== ccoO-2 (Cytochrome c oxidase, cbb3-type, subunit II) in Pseudomonas putida [Q88F43] ==

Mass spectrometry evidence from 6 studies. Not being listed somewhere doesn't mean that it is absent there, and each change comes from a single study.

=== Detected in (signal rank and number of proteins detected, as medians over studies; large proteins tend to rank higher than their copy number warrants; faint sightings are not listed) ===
- cultured cells: #1100 of 1800 (6 studies, 720 to 1200)

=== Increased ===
- engineered Pseudomonas putida KT2440 strain 2162 cells; fleQ deletion vs parent strain: 1.8-fold (n=4)

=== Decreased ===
- genome-reduced Pseudomonas putida KT2440 SEM1.4 cells grown on acetate minimal medium; acetate-evolved clone vs parental strain, both grown in 100 mM acetate: 1.8-fold (n=4)